TGGT1_289600 – heat shock protein HSP29 in Toxoplasma gondii

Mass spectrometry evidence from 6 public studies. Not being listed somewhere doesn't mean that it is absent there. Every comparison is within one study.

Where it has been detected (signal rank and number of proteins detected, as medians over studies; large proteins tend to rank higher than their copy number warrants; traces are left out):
cultured cells: no. 260 of 2600 (1 study)
tachyzoites: no. 500 of 4400 (3 studies, 490 to 980)

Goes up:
cultured human cells | Toxoplasma gondii infection vs uninfected | quantified only in infected (n=6)
Toxoplasma gondii GT1 tachyzoites purified from infected human foreskin fibroblast cultures | iron depletion (deferoxamine) vs control | 1.8x (n=3)

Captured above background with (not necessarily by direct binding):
streptavidin pull-downs of biotinylated proteins from Toxoplasma gondii RH tachyzoites | TgTEP-TurboID vs wild type, 30 min biotin | quantified only in TgTEP-TurboID 30 min (n=3)